## VIT_16s0039g01610 (V-type proton ATPase subunit H) in Vitis vinifera [D7T7L1]

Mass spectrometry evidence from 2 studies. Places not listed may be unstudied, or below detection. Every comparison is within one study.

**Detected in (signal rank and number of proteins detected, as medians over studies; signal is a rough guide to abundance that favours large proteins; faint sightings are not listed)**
leaf petiole (Vitis vinifera with Grapevine red blotch virus)  rank 1500 of 4000 (1 study)
leaf petiole  rank 1500 of 3900 (1 study)
berry mesocarp  rank 940 of 1400 (1 study)

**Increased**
veraison vs pre-veraison, in berry mesocarp of Niagara Rosada grapevine: 1.6-fold (n=3)